## Protein abundance in replicatively senescent human WI-38 fibroblasts (rows 1–419 of 2518)

WI-38 human lung fibroblasts were grown until they stopped dividing from replicative exhaustion, at population doubling level 68. The cells were then transfected with a non-targeting control siRNA and lysed 72 h later. Whole-cell proteins were quantified with isobaric TMTpro labelling.

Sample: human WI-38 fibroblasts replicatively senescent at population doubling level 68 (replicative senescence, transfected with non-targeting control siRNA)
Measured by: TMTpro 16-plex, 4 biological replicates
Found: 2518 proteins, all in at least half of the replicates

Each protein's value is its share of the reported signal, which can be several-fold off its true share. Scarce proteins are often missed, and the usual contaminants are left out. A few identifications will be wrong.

VIM (Vimentin) [P08670]: 2.5%; MYH9 (Myosin-9) [P35579]: 2.3%; PLEC (Plectin) [Q15149]: 2.1%; ACTB (Actin, cytoplasmic 1) [P60709]: 2%; AHNAK (Neuroblast differentiation-associated protein AHNAK) [Q09666]: 1.6%; FLNA (Filamin-A) [P21333]: 1.5%; GAPDH (Glyceraldehyde-3-phosphate dehydrogenase) [P04406]: 1.2%; ANXA2 (Annexin A2) [P07355]: 1.1%; PKM (Pyruvate kinase PKM) [P14618]: 0.99%; FN1 (Fibronectin) [P02751]: 0.78%; HSP90B1 (Endoplasmin) [P14625]: 0.76%; ANXA6 (Annexin A6) [P08133]: 0.75%; VCL (Vinculin) [P18206]: 0.71%; TLN1 (Talin-1) [Q9Y490]: 0.7%; HSPA5 (Endoplasmic reticulum chaperone BiP) [P11021]: 0.69%; ACTN4 (Alpha-actinin-4) [O43707]: 0.69%; LMNA (Prelamin-A/C) [P02545]: 0.68%; P4HB (Protein disulfide-isomerase) [P07237]: 0.68%; MSN (Moesin) [P26038]: 0.65%; CKAP4 (Cytoskeleton-associated protein 4) [Q07065]: 0.64%; ANXA5 (Annexin A5) [P08758]: 0.63%; TUBA1C (Tubulin alpha-1C chain) [Q9BQE3]: 0.62%; HSPA8 (Heat shock cognate 71 kDa protein) [P11142]: 0.59%; TUBB4B (Tubulin beta-4B chain) [P68371]: 0.58%; CLTC (Clathrin heavy chain 1) [Q00610]: 0.56%; RRBP1 (Ribosome-binding protein 1) [Q9P2E9]: 0.52%; CALR (Calreticulin) [P27797]: 0.51%.
PDIA3 (Protein disulfide-isomerase A3) [P30101]: 0.5%; SPTAN1 (Spectrin alpha chain, non-erythrocytic 1) [Q13813]: 0.49%; EEF1A1 (Elongation factor 1-alpha 1) [P68104]: 0.49%; FLNB (Filamin-B) [O75369]: 0.47%; ENO1 (Alpha-enolase) [P06733]: 0.46%; ANXA1 (Annexin A1) [P04083]: 0.45%; HSP90AB1 (Heat shock protein HSP 90-beta) [P08238]: 0.43%; ACTN1 (Alpha-actinin-1) [P12814]: 0.42%; SERPINH1 (Serpin H1) [P50454]: 0.42%; DYNC1H1 (Cytoplasmic dynein 1 heavy chain 1) [Q14204]: 0.41%; GSN (Gelsolin) [P06396]: 0.39%; EEF2 (Elongation factor 2) [P13639]: 0.39%; ALDOA (Fructose-bisphosphate aldolase A) [P04075]: 0.38%; LDHA (L-lactate dehydrogenase A chain) [P00338]: 0.37%; MVP (Major vault protein) [Q14764]: 0.37%; SPTBN1 (Spectrin beta chain, non-erythrocytic 1) [Q01082]: 0.35%; PGK1 (Phosphoglycerate kinase 1) [P00558]: 0.35%; MX1 (Interferon-induced GTP-binding protein Mx1) [P20591]: 0.35%; NCL (Nucleolin) [P19338]: 0.34%; IQGAP1 (Ras GTPase-activating-like protein IQGAP1) [P46940]: 0.34%; MYOF (Myoferlin) [Q9NZM1]: 0.3%; YWHAZ (14-3-3 protein zeta/delta) [P63104]: 0.29%; TAGLN (Transgelin) [Q01995]: 0.29%; MAP4 (Microtubule-associated protein 4) [P27816]: 0.29%; TPI1 (Triosephosphate isomerase) [P60174]: 0.29%; PPIA (Peptidyl-prolyl cis-trans isomerase A) [P62937]: 0.29%; CAP1 (Adenylyl cyclase-associated protein 1) [Q01518]: 0.28%.
HSPD1 (60 kDa heat shock protein, mitochondrial) [P10809]: 0.28%; VCP (Transitional endoplasmic reticulum ATPase) [P55072]: 0.28%; ATP5F1A (ATP synthase F(1) complex subunit alpha, mitochondrial) [P25705]: 0.27%; WDR1 (WD repeat-containing protein 1) [O75083]: 0.26%; UCHL1 (Ubiquitin carboxyl-terminal hydrolase isozyme L1) [P09936]: 0.26%; PRDX1 (Peroxiredoxin-1) [Q06830]: 0.25%; ATP5F1B (ATP synthase F(1) complex subunit beta, mitochondrial) [P06576]: 0.25%; PPIB (Peptidyl-prolyl cis-trans isomerase B) [P23284]: 0.24%; CAV1 (Caveolin-1) [Q03135]: 0.24%; PGAM1 (Phosphoglycerate mutase 1) [P18669]: 0.24%; HSPB1 (Heat shock protein beta-1) [P04792]: 0.23%; CANX (Calnexin) [P27824]: 0.23%; UBA1 (Ubiquitin-like modifier-activating enzyme 1) [P22314]: 0.23%; HSPA1A (Heat shock 70 kDa protein 1A) [P0DMV8]: 0.22%; HSPA9 (Stress-70 protein, mitochondrial) [P38646]: 0.22%; COL6A3 (Collagen alpha-3(VI) chain) [P12111]: 0.22%; TPM1 (Tropomyosin alpha-1 chain) [P09493]: 0.22%; HADHA (Trifunctional enzyme subunit alpha, mitochondrial) [P40939]: 0.22%; LGALS1 (Galectin-1) [P09382]: 0.22%; NME2 (Nucleoside diphosphate kinase B) [P22392]: 0.21%; HSP90AA1 (Heat shock protein HSP 90-alpha) [P07900]: 0.21%; PFN1 (Profilin-1) [P07737]: 0.21%; ITGB1 (Integrin beta-1) [P05556]: 0.21%; ACLY (ATP-citrate synthase) [P53396]: 0.21%; CALD1 (Caldesmon) [Q05682]: 0.2%; VDAC1 (Non-selective voltage-gated ion channel VDAC1) [P21796]: 0.2%; RPS3 (Small ribosomal subunit protein uS3) [P23396]: 0.2%.
GARS1 (Glycine--tRNA ligase) [P41250]: 0.2%; DPP4 (Dipeptidyl peptidase 4) [P27487]: 0.2%; COL1A1 (Collagen alpha-1(I) chain) [P02452]: 0.2%; ANPEP (Aminopeptidase N) [P15144]: 0.2%; CAVIN1 (Caveolae-associated protein 1) [Q6NZI2]: 0.19%; DPYSL2 (Dihydropyrimidinase-related protein 2) [Q16555]: 0.19%; CFL1 (Cofilin-1) [P23528]: 0.19%; MAP1B (Microtubule-associated protein 1B) [P46821]: 0.19%; RTN4 (Reticulon-4) [Q9NQC3]: 0.19%; PLIN3 (Perilipin-3) [O60664]: 0.19%; RPN1 (Dolichyl-diphosphooligosaccharide--protein glycosyltransferase subunit 1) [P04843]: 0.18%; PDIA4 (Protein disulfide-isomerase A4) [P13667]: 0.18%; SND1 (Staphylococcal nuclease domain-containing protein 1) [Q7KZF4]: 0.18%; MYO1C (Unconventional myosin-Ic) [O00159]: 0.18%; TGM2 (Protein-glutamine gamma-glutamyltransferase 2) [P21980]: 0.18%; H2BC12 (Histone H2B type 1-K) [O60814]: 0.18%; UBA52 (Ubiquitin-ribosomal protein eL40 fusion protein) [P62987]: 0.18%; EIF4A1 (Eukaryotic initiation factor 4A-I) [P60842]: 0.18%; PLS3 (Plastin-3) [P13797]: 0.18%; PYGB (Glycogen phosphorylase, brain form) [P11216]: 0.17%; MYLK (Myosin light chain kinase, smooth muscle) [Q15746]: 0.17%; GANAB (Neutral alpha-glucosidase AB) [Q14697]: 0.17%; GDI2 (Rab GDP dissociation inhibitor beta) [P50395]: 0.17%; HNRNPA2B1 (Heterogeneous nuclear ribonucleoproteins A2/B1) [P22626]: 0.17%; ATP1A1 (Sodium/potassium-transporting ATPase subunit alpha-1) [P05023]: 0.17%; TUBB (Tubulin beta chain) [P07437]: 0.16%; HNRNPK (Heterogeneous nuclear ribonucleoprotein K) [P61978]: 0.16%.
TKT (Transketolase) [P29401]: 0.16%; CTTN (Src substrate cortactin) [Q14247]: 0.16%; STAT1 (Signal transducer and activator of transcription 1-alpha/beta) [P42224]: 0.16%; HEXB (Beta-hexosaminidase subunit beta) [P07686]: 0.16%; FSCN1 (Fascin) [Q16658]: 0.16%; YWHAE (14-3-3 protein epsilon) [P62258]: 0.16%; NPM1 (Nucleophosmin) [P06748]: 0.16%; EEF1G (Elongation factor 1-gamma) [P26641]: 0.15%; ACTR3 (Actin-related protein 3) [P61158]: 0.15%; THBS1 (Thrombospondin-1) [P07996]: 0.15%; CORO1C (Coronin-1C) [Q9ULV4]: 0.15%; ASPH (Aspartyl/asparaginyl beta-hydroxylase) [Q12797]: 0.15%; RPL6 (Large ribosomal subunit protein eL6) [Q02878]: 0.15%; CNN2 (Calponin-2) [Q99439]: 0.15%; RPL4 (Large ribosomal subunit protein uL4) [P36578]: 0.15%; RPL3 (Large ribosomal subunit protein uL3) [P39023]: 0.15%; MYH10 (Myosin-10) [P35580]: 0.15%; CCT8 (T-complex protein 1 subunit theta) [P50990]: 0.15%; PRDX6 (Peroxiredoxin-6) [P30041]: 0.14%; RPS2 (Small ribosomal subunit protein uS5) [P15880]: 0.14%; SCARB2 (Lysosome membrane protein 2) [Q14108]: 0.14%; MAP1A (Microtubule-associated protein 1A) [P78559]: 0.14%; HSPA4 (Heat shock 70 kDa protein 4) [P34932]: 0.14%; YWHAG (14-3-3 protein gamma) [P61981]: 0.14%; SOD2 (Superoxide dismutase [Mn], mitochondrial) [P04179]: 0.14%; VDAC2 (Non-selective voltage-gated ion channel VDAC2) [P45880]: 0.14%; LAP3 (Cytosol aminopeptidase) [P28838]: 0.14%.
C3 (Complement C3) [P01024]: 0.14%; SEPTIN11 (Septin-11) [Q9NVA2]: 0.14%; NES (Nestin) [P48681]: 0.14%; CD44 (CD44 antigen) [P16070]: 0.13%; HADHB (Trifunctional enzyme subunit beta, mitochondrial) [P55084]: 0.13%; TUBB6 (Tubulin beta-6 chain) [Q9BUF5]: 0.13%; CAPZB (F-actin-capping protein subunit beta) [P47756]: 0.13%; PRKCSH (Glucosidase 2 subunit beta) [P14314]: 0.13%; AKR1B1 (Aldo-keto reductase family 1 member B1) [P15121]: 0.13%; EHD1 (EH domain-containing protein 1) [Q9H4M9]: 0.13%; HNRNPU (Heterogeneous nuclear ribonucleoprotein U) [Q00839]: 0.13%; RPS3A (Small ribosomal subunit protein eS1) [P61247]: 0.13%; EZR (Ezrin) [P15311]: 0.13%; PFKP (ATP-dependent 6-phosphofructokinase, platelet type) [Q01813]: 0.13%; BCAP31 (B-cell receptor-associated protein 31) [P51572]: 0.13%; PDCD6IP (Programmed cell death 6-interacting protein) [Q8WUM4]: 0.13%; CCT2 (T-complex protein 1 subunit beta) [P78371]: 0.13%; RAB1A (Ras-related protein Rab-1A) [P62820]: 0.13%; TALDO1 (Transaldolase) [P37837]: 0.13%; GSTP1 (Glutathione S-transferase P) [P09211]: 0.13%; COPA (Coatomer subunit alpha) [P53621]: 0.13%; NPEPPS (Puromycin-sensitive aminopeptidase) [P55786]: 0.13%; MDH2 (Malate dehydrogenase, mitochondrial) [P40926]: 0.13%; CCT3 (T-complex protein 1 subunit gamma) [P49368]: 0.13%; CTSD (Cathepsin D) [P07339]: 0.12%; SEPTIN2 (Septin-2) [Q15019]: 0.12%; LDHB (L-lactate dehydrogenase B chain) [P07195]: 0.12%.
PDIA6 (Protein disulfide-isomerase A6) [Q15084]: 0.12%; EHD2 (EH domain-containing protein 2) [Q9NZN4]: 0.12%; P4HA1 (Prolyl 4-hydroxylase subunit alpha-1) [P13674]: 0.12%; H4C1 (Histone H4) [P62805]: 0.12%; H1-4 (Histone H1.4) [P10412]: 0.12%; PRDX2 (Peroxiredoxin-2) [P32119]: 0.12%; GPI (Glucose-6-phosphate isomerase) [P06744]: 0.12%; RPS9 (Small ribosomal subunit protein uS4) [P46781]: 0.12%; RAB7A (Ras-related protein Rab-7a) [P51149]: 0.12%; EIF3A (Eukaryotic translation initiation factor 3 subunit A) [Q14152]: 0.12%; NT5E (5'-nucleotidase) [P21589]: 0.12%; AP2A1 (AP-2 complex subunit alpha-1) [O95782]: 0.11%; AP2B1 (AP-2 complex subunit beta) [P63010]: 0.11%; HDLBP (Vigilin) [Q00341]: 0.11%; COPB2 (Coatomer subunit beta') [P35606]: 0.11%; SEPTIN9 (Septin-9) [Q9UHD8]: 0.11%; SLC25A6 (ADP/ATP translocase 3) [P12236]: 0.11%; TXNRD1 (Thioredoxin reductase 1, cytoplasmic) [Q16881]: 0.11%; CLIC1 (Chloride intracellular channel protein 1) [O00299]: 0.11%; ARHGDIA (Rho GDP-dissociation inhibitor 1) [P52565]: 0.11%; ATP2B4 (Plasma membrane calcium-transporting ATPase 4) [P23634]: 0.11%; COTL1 (Coactosin-like protein) [Q14019]: 0.11%; CYB5R3 (NADH-cytochrome b5 reductase 3) [P00387]: 0.11%; CCT6A (T-complex protein 1 subunit zeta) [P40227]: 0.11%; IFIT1 (Antiviral innate immune response effector IFIT1) [P09914]: 0.11%; GSTO1 (Glutathione S-transferase omega-1) [P78417]: 0.11%; HYOU1 (Hypoxia up-regulated protein 1) [Q9Y4L1]: 0.11%.
SERPINB6 (Serpin B6) [P35237]: 0.11%; HNRNPC (Heterogeneous nuclear ribonucleoproteins C1/C2) [P07910]: 0.11%; CALU (Calumenin) [O43852]: 0.11%; HNRNPA1 (Heterogeneous nuclear ribonucleoprotein A1) [P09651]: 0.11%; CCT5 (T-complex protein 1 subunit epsilon) [P48643]: 0.11%; EIF5A (Eukaryotic translation initiation factor 5A-1) [P63241]: 0.11%; ANXA4 (Annexin A4) [P09525]: 0.11%; FKBP10 (Peptidyl-prolyl cis-trans isomerase FKBP10) [Q96AY3]: 0.11%; TXNDC5 (Thioredoxin domain-containing protein 5) [Q8NBS9]: 0.1%; ARPC2 (Actin-related protein 2/3 complex subunit 2) [O15144]: 0.1%; XRCC6 (X-ray repair cross-complementing protein 6) [P12956]: 0.1%; KTN1 (Kinectin) [Q86UP2]: 0.1%; EIF4G1 (Eukaryotic translation initiation factor 4 gamma 1) [Q04637]: 0.1%; ATP2A2 (Sarcoplasmic/endoplasmic reticulum calcium ATPase 2) [P16615]: 0.1%; PDLIM1 (PDZ and LIM domain protein 1) [O00151]: 0.1%; CCT7 (T-complex protein 1 subunit eta) [Q99832]: 0.1%; SERPINE1 (Plasminogen activator inhibitor 1) [P05121]: 0.1%; TPM4 (Tropomyosin alpha-4 chain) [P67936]: 0.099%; RPS4X (Small ribosomal subunit protein eS4, X isoform) [P62701]: 0.099%; WARS1 (Tryptophan--tRNA ligase, cytoplasmic) [P23381]: 0.097%; PCYOX1 (Prenylcysteine oxidase 1) [Q9UHG3]: 0.097%; C4A (Complement C4-A) [P0C0L4]: 0.097%; HK1 (Hexokinase-1) [P19367]: 0.097%; SEPTIN7 (Septin-7) [Q16181]: 0.097%; STOM (Stomatin) [P27105]: 0.096%; AHCY (Adenosylhomocysteinase) [P23526]: 0.096%; PABPC1 (Polyadenylate-binding protein 1) [P11940]: 0.095%.
PCBP1 (Poly(rC)-binding protein 1) [Q15365]: 0.095%; TGFBI (Transforming growth factor-beta-induced protein ig-h3) [Q15582]: 0.095%; PSMD2 (26S proteasome non-ATPase regulatory subunit 2) [Q13200]: 0.093%; ADH5 (Alcohol dehydrogenase class-3) [P11766]: 0.092%; GNAI2 (Guanine nucleotide-binding protein G(i) subunit alpha-2) [P04899]: 0.091%; P4HA2 (Prolyl 4-hydroxylase subunit alpha-2) [O15460]: 0.091%; ARF4 (ADP-ribosylation factor 4) [P18085]: 0.091%; CSRP1 (Cysteine and glycine-rich protein 1) [P21291]: 0.09%; APMAP (Adipocyte plasma membrane-associated protein) [Q9HDC9]: 0.09%; EPB41L3 (Band 4.1-like protein 3) [Q9Y2J2]: 0.09%; RPL7A (Large ribosomal subunit protein eL8) [P62424]: 0.09%; CNN3 (Calponin-3) [Q15417]: 0.089%; RACK1 (Small ribosomal subunit protein RACK1) [P63244]: 0.089%; BSG (Basigin) [P35613]: 0.089%; CCT4 (T-complex protein 1 subunit delta) [P50991]: 0.088%; TCP1 (T-complex protein 1 subunit alpha) [P17987]: 0.088%; PHB2 (Prohibitin-2) [Q99623]: 0.087%; RAP1B (Ras-related protein Rap-1b) [P61224]: 0.087%; TMED10 (Transmembrane emp24 domain-containing protein 10) [P49755]: 0.086%; IMMT (MICOS complex subunit MIC60) [Q16891]: 0.086%; G6PD (Glucose-6-phosphate 1-dehydrogenase) [P11413]: 0.086%; DDOST (Dolichyl-diphosphooligosaccharide--protein glycosyltransferase 48 kDa subunit) [P39656]: 0.086%; ILF3 (Interleukin enhancer-binding factor 3) [Q12906]: 0.086%; RAN (GTP-binding nuclear protein Ran) [P62826]: 0.086%; DBN1 (Drebrin) [Q16643]: 0.086%; YARS1 (Tyrosine--tRNA ligase, cytoplasmic) [P54577]: 0.086%; EEA1 (Early endosome antigen 1) [Q15075]: 0.085%.
RPL7 (Large ribosomal subunit protein uL30) [P18124]: 0.085%; EPRS1 (Bifunctional glutamate/proline--tRNA ligase) [P07814]: 0.085%; PDLIM7 (PDZ and LIM domain protein 7) [Q9NR12]: 0.085%; CTSB (Cathepsin B) [P07858]: 0.085%; ARCN1 (Coatomer subunit delta) [P48444]: 0.084%; PARK7 (Parkinson disease protein 7) [Q99497]: 0.084%; HNRNPM (Heterogeneous nuclear ribonucleoprotein M) [P52272]: 0.083%; PHB1 (Prohibitin 1) [P35232]: 0.083%; CAND1 (Cullin-associated NEDD8-dissociated protein 1) [Q86VP6]: 0.083%; COPB1 (Coatomer subunit beta) [P53618]: 0.082%; TAGLN2 (Transgelin-2) [P37802]: 0.082%; MYL6 (Myosin light polypeptide 6) [P60660]: 0.081%; ACTR2 (Actin-related protein 2) [P61160]: 0.081%; MYL12B (Myosin regulatory light chain 12B) [O14950]: 0.081%; SOD1 (Superoxide dismutase [Cu-Zn]) [P00441]: 0.081%; SYNCRIP (Heterogeneous nuclear ribonucleoprotein Q) [O60506]: 0.081%; VAT1 (Synaptic vesicle membrane protein VAT-1 homolog) [Q99536]: 0.081%; SLC25A3 (Solute carrier family 25 member 3) [Q00325]: 0.08%; LIMA1 (LIM domain and actin-binding protein 1) [Q9UHB6]: 0.079%; HNRNPA3 (Heterogeneous nuclear ribonucleoprotein A3) [P51991]: 0.079%; XRCC5 (X-ray repair cross-complementing protein 5) [P13010]: 0.078%; PRDX4 (Peroxiredoxin-4) [Q13162]: 0.077%; ISG15 (Ubiquitin-like protein ISG15) [P05161]: 0.077%; RPL23 (Large ribosomal subunit protein uL14) [P62829]: 0.077%; TUBB2A (Tubulin beta-2A chain) [Q13885]: 0.077%; UGP2 (UTP--glucose-1-phosphate uridylyltransferase) [Q16851]: 0.077%; KPNB1 (Importin subunit beta-1) [Q14974]: 0.076%.
IDH1 (Isocitrate dehydrogenase [NADP] cytoplasmic) [O75874]: 0.076%; CAPZA1 (F-actin-capping protein subunit alpha-1) [P52907]: 0.075%; COL1A2 (Collagen alpha-2(I) chain) [P08123]: 0.075%; SARS1 (Serine--tRNA ligase, cytoplasmic) [P49591]: 0.075%; UGDH (UDP-glucose 6-dehydrogenase) [O60701]: 0.074%; CAPN2 (Calpain-2 catalytic subunit) [P17655]: 0.074%; PLOD1 (Procollagen-lysine,2-oxoglutarate 5-dioxygenase 1) [Q02809]: 0.074%; PSMA7 (Proteasome subunit alpha type-7) [O14818]: 0.074%; RPL13A (Large ribosomal subunit protein uL13) [P40429]: 0.073%; TIMP3 (Metalloproteinase inhibitor 3) [P35625]: 0.073%; SEC31A (Protein transport protein Sec31A) [O94979]: 0.073%; DDX3X (ATP-dependent RNA helicase DDX3X) [O00571]: 0.073%; LMO7 (LIM domain only protein 7) [Q8WWI1]: 0.073%; NIBAN2 (Protein Niban 2) [Q96TA1]: 0.073%; TPM3 (Tropomyosin alpha-3 chain) [P06753]: 0.072%; AK3 (GTP:AMP phosphotransferase AK3, mitochondrial) [Q9UIJ7]: 0.072%; RAD23B (UV excision repair protein RAD23 homolog B) [P54727]: 0.072%; MDH1 (Malate dehydrogenase, cytoplasmic) [P40925]: 0.071%; ARPC4 (Actin-related protein 2/3 complex subunit 4) [P59998]: 0.07%; IKBIP (Inhibitor of nuclear factor kappa-B kinase-interacting protein) [Q70UQ0]: 0.07%; HNRNPD (Heterogeneous nuclear ribonucleoprotein D0) [Q14103]: 0.069%; ACADVL (Very long-chain specific acyl-CoA dehydrogenase, mitochondrial) [P49748]: 0.069%; LRP1 (Prolow-density lipoprotein receptor-related protein 1) [Q07954]: 0.069%; CD63 (CD63 antigen) [P08962]: 0.068%; PPP2R1A (Serine/threonine-protein phosphatase 2A 65 kDa regulatory subunit A alpha isoform) [P30153]: 0.068%; TNC (Tenascin) [P24821]: 0.068%; SSB (Lupus La protein) [P05455]: 0.068%.
DDX39B (Spliceosome RNA helicase DDX39B) [Q13838]: 0.068%; RPN2 (Dolichyl-diphosphooligosaccharide--protein glycosyltransferase subunit 2) [P04844]: 0.068%; IGF2BP3 (Insulin-like growth factor 2 mRNA-binding protein 3) [O00425]: 0.067%; RPL15 (Large ribosomal subunit protein eL15) [P61313]: 0.067%; AP2M1 (AP-2 complex subunit mu) [Q96CW1]: 0.067%; UGGT1 (UDP-glucose:glycoprotein glucosyltransferase 1) [Q9NYU2]: 0.067%; RPS8 (Small ribosomal subunit protein eS8) [P62241]: 0.067%; CAMK2D (Calcium/calmodulin-dependent protein kinase type II subunit delta) [Q13557]: 0.067%; ACO1 (Cytoplasmic aconitate hydratase) [P21399]: 0.067%; CS (Citrate synthase, mitochondrial) [O75390]: 0.066%; RPLP0 (Large ribosomal subunit protein uL10) [P05388]: 0.066%; FTL (Ferritin light chain) [P02792]: 0.066%; CNN1 (Calponin-1) [P51911]: 0.065%; RPL8 (Large ribosomal subunit protein uL2) [P62917]: 0.065%; CAST (Calpastatin) [P20810]: 0.065%; HSD17B4 (Peroxisomal multifunctional enzyme type 2) [P51659]: 0.065%; PALLD (Palladin) [Q8WX93]: 0.065%; FASN (Fatty acid synthase) [P49327]: 0.065%; CLIC4 (Chloride intracellular channel protein 4) [Q9Y696]: 0.064%; MYDGF (Myeloid-derived growth factor) [Q969H8]: 0.064%; ERP44 (Endoplasmic reticulum resident protein 44) [Q9BS26]: 0.064%; SBDS (Ribosome maturation protein SBDS) [Q9Y3A5]: 0.064%; RAB5C (Ras-related protein Rab-5C) [P51148]: 0.064%; GFPT1 (Glutamine--fructose-6-phosphate aminotransferase [isomerizing] 1) [Q06210]: 0.064%; GLUD1 (Glutamate dehydrogenase 1, mitochondrial) [P00367]: 0.064%; DCTN2 (Dynactin subunit 2) [Q13561]: 0.063%; FKBP9 (Peptidyl-prolyl cis-trans isomerase FKBP9) [O95302]: 0.063%.
RPS7 (Small ribosomal subunit protein eS7) [P62081]: 0.063%; STIP1 (Stress-induced-phosphoprotein 1) [P31948]: 0.063%; PGD (6-phosphogluconate dehydrogenase, decarboxylating) [P52209]: 0.063%; TUFM (Elongation factor Tu, mitochondrial) [P49411]: 0.063%; KIF5B (Kinesin-1 heavy chain) [P33176]: 0.063%; DSTN (Destrin) [P60981]: 0.062%; RPS16 (Small ribosomal subunit protein uS9) [P62249]: 0.062%; BZW1 (eIF5-mimic protein 2) [Q7L1Q6]: 0.062%; CAPNS1 (Calpain small subunit 1) [P04632]: 0.062%; SERPINF1 (Pigment epithelium-derived factor) [P36955]: 0.062%; DCTN1 (Dynactin subunit 1) [Q14203]: 0.062%; RPL10A (Large ribosomal subunit protein uL1) [P62906]: 0.062%; RPSA (Small ribosomal subunit protein uS2) [P08865]: 0.061%; RPL5 (Large ribosomal subunit protein uL18) [P46777]: 0.061%; ATL3 (Atlastin-3) [Q6DD88]: 0.061%; APOE (Apolipoprotein E) [P02649]: 0.061%; ANXA11 (Annexin A11) [P50995]: 0.061%; RAI14 (Ankycorbin) [Q9P0K7]: 0.061%; GOT2 (Aspartate aminotransferase, mitochondrial) [P00505]: 0.061%; FHL2 (Four and a half LIM domains protein 2) [Q14192]: 0.06%; P3H1 (Prolyl 3-hydroxylase 1) [Q32P28]: 0.06%; NOMO2 (BOS complex subunit NOMO2) [Q5JPE7]: 0.06%; ARF3 (ADP-ribosylation factor 3) [P61204]: 0.06%; COPG1 (Coatomer subunit gamma-1) [Q9Y678]: 0.059%; SQOR (Sulfide:quinone oxidoreductase, mitochondrial) [Q9Y6N5]: 0.059%; EEF1D (Elongation factor 1-delta) [P29692]: 0.058%; CKB (Creatine kinase B-type) [P12277]: 0.058%.
PSMA4 (Proteasome subunit alpha type-4) [P25789]: 0.058%; NEXN (Nexilin) [Q0ZGT2]: 0.058%; LMNB2 (Lamin-B2) [Q03252]: 0.057%; PSMA3 (Proteasome subunit alpha type-3) [P25788]: 0.057%; ESYT1 (Extended synaptotagmin-1) [Q9BSJ8]: 0.057%; COMT (Catechol O-methyltransferase) [P21964]: 0.056%; CD9 (CD9 antigen) [P21926]: 0.056%; PLOD2 (Procollagen-lysine,2-oxoglutarate 5-dioxygenase 2) [O00469]: 0.055%; PTBP1 (Polypyrimidine tract-binding protein 1) [P26599]: 0.055%; ACTR1A (Alpha-centractin) [P61163]: 0.055%; ERO1A (ERO1-like protein alpha) [Q96HE7]: 0.055%; ACO2 (Aconitate hydratase, mitochondrial) [Q99798]: 0.055%; ITGA2 (Integrin alpha-2) [P17301]: 0.055%; ARHGAP1 (Rho GTPase-activating protein 1) [Q07960]: 0.055%; DDX5 (Probable ATP-dependent RNA helicase DDX5) [P17844]: 0.055%; LMAN1 (Protein ERGIC-53) [P49257]: 0.055%; COLGALT1 (Procollagen galactosyltransferase 1) [Q8NBJ5]: 0.055%; S100A6 (Protein S100-A6) [P06703]: 0.055%; LRRC59 (Leucine-rich repeat-containing protein 59) [Q96AG4]: 0.055%; FTH1 (Ferritin heavy chain) [P02794]: 0.055%; CAPN1 (Calpain-1 catalytic subunit) [P07384]: 0.054%; CDC42 (Cell division control protein 42 homolog) [P60953]: 0.054%; TMEM43 (Transmembrane protein 43) [Q9BTV4]: 0.054%; RPL11 (Large ribosomal subunit protein uL5) [P62913]: 0.053%; ARPC1B (Actin-related protein 2/3 complex subunit 1B) [O15143]: 0.053%; AP3B1 (AP-3 complex subunit beta-1) [O00203]: 0.053%; RDX (Radixin) [P35241]: 0.053%.
MAPK1 (Mitogen-activated protein kinase 1) [P28482]: 0.053%; PSMC1 (26S proteasome regulatory subunit 4) [P62191]: 0.052%; DLD (Dihydrolipoyl dehydrogenase, mitochondrial) [P09622]: 0.052%; PSMD3 (26S proteasome non-ATPase regulatory subunit 3) [O43242]: 0.052%; MACF1 (Microtubule-actin cross-linking factor 1, isoforms 1/2/3/4/5) [Q9UPN3]: 0.052%; HM13 (Signal peptide peptidase) [Q8TCT9]: 0.052%; PPA1 (Inorganic pyrophosphatase) [Q15181]: 0.052%; MFGE8 (Lactadherin) [Q08431]: 0.051%; CDC37 (Hsp90 co-chaperone Cdc37) [Q16543]: 0.051%; RNH1 (Ribonuclease inhibitor) [P13489]: 0.051%; PSMD1 (26S proteasome non-ATPase regulatory subunit 1) [Q99460]: 0.051%; YWHAH (14-3-3 protein eta) [Q04917]: 0.051%; ERLIN2 (Erlin-2) [O94905]: 0.051%; RAB11B (Ras-related protein Rab-11B) [Q15907]: 0.05%; DDX1 (ATP-dependent RNA helicase DDX1) [Q92499]: 0.05%; RARS1 (Arginine--tRNA ligase, cytoplasmic) [P54136]: 0.05%; VPS35 (Vacuolar protein sorting-associated protein 35) [Q96QK1]: 0.05%; HSPH1 (Heat shock protein 105 kDa) [Q92598]: 0.05%; GNB2 (Guanine nucleotide-binding protein G(I)/G(S)/G(T) subunit beta-2) [P62879]: 0.05%; PALM2AKAP2 (PALM2-AKAP2 fusion protein) [Q9Y2D5]: 0.05%; MATR3 (Matrin-3) [P43243]: 0.05%; ILK (Scaffold protein ILK) [Q13418]: 0.05%; PYGL (Glycogen phosphorylase, liver form) [P06737]: 0.05%; PSMA1 (Proteasome subunit alpha type-1) [P25786]: 0.049%; LMAN2 (Vesicular integral-membrane protein VIP36) [Q12907]: 0.049%; HNRNPL (Heterogeneous nuclear ribonucleoprotein L) [P14866]: 0.049%; RAC1 (Ras-related C3 botulinum toxin substrate 1) [P63000]: 0.049%.
IFIT3 (Interferon-induced protein with tetratricopeptide repeats 3) [O14879]: 0.049%; PRDX5 (Peroxiredoxin-5, mitochondrial) [P30044]: 0.049%; DARS1 (Aspartate--tRNA ligase, cytoplasmic) [P14868]: 0.049%; ALDH18A1 (Delta-1-pyrroline-5-carboxylate synthase) [P54886]: 0.049%; CBR1 (Carbonyl reductase [NADPH] 1) [P16152]: 0.049%; NSF (Vesicle-fusing ATPase) [P46459]: 0.049%; YWHAB (14-3-3 protein beta/alpha) [P31946]: 0.048%; EIF3B (Eukaryotic translation initiation factor 3 subunit B) [P55884]: 0.048%; ESD (S-formylglutathione hydrolase) [P10768]: 0.048%; PRPS1 (Ribose-phosphate pyrophosphokinase 1) [P60891]: 0.048%; MACROH2A1 (Core histone macro-H2A.1) [O75367]: 0.048%; PSMC3 (26S proteasome regulatory subunit 6A) [P17980]: 0.048%; PSMD11 (26S proteasome non-ATPase regulatory subunit 11) [O00231]: 0.048%; GBE1 (1,4-alpha-glucan-branching enzyme) [Q04446]: 0.047%.

Vimentin, myosin-9, plectin, actin and filamins dominate, alongside fibronectin and ER chaperones, as is typical of fibroblasts. The interferon-induced GTPase MX1 ranks among the top fifty proteins, consistent with the interferon-type response often seen in senescent cells.